DDX21 RNA helicase, Canis lupus

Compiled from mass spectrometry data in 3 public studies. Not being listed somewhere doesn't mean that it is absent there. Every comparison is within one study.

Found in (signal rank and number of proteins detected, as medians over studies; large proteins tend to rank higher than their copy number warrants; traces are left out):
• endothelial colony-forming cells — #530 of 7200 (1 study)
• MDCK cells (Canis lupus familiaris with Influenza A virus) — #590 of 1300 (1 study)
• SI-6 cells (Canis lupus familiaris with Influenza A virus) — #590 of 1300 (1 study)

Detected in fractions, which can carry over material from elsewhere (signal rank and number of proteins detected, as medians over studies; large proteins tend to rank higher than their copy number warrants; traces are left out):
• dog uterine stromal cells, extracellular vesicles — #370 of 2200 (1 study)